## Znf410 – Zinc finger protein 410, Mus musculus

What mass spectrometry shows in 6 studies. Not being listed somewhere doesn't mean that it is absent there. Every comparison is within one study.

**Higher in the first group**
Acly shRNA knockdown vs control, in mouse C3H10T1/2 cells: quantified only in Acly knockdown (n=3)
FOXK1 overexpression vs empty vector, both activated with CD3/CD28 for 48 h, in primary CD4+ T cells from mice transduced with a Foxk1 vector vs primary CD4+ T cells from mice transduced with an empty vector: 1.8× (n=4)
IgE and IL-4 vs untreated, in cultured primary mouse mast cells: 1.6× (n=4)
IgE and IL-33 vs untreated, in cultured primary mouse mast cells: 1.8× (n=4)

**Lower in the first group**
Myc knockout vs control, in splenic follicular B cells from mice, sorted and activated in culture with anti-IgM and IL-4 for 24 h: 2.6× (n=3)
CD3/CD28 activation for 48 h vs non-stimulated, empty vector, in primary CD4+ T cells from mice transduced with an empty vector: 2.2× (n=4)
zygotene vs leptotene spermatocytes, in sorted male germ cells from mouse testis: 3.3× (n=3)

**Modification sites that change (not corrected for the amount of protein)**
S97 phosphorylation (Q8BKX7): 1 h of epiblast-like cell induction vs untreated, in mouse embryonic stem cells (E14TG2a) differentiated towards epiblast-like cells: 6.2× higher (n=4)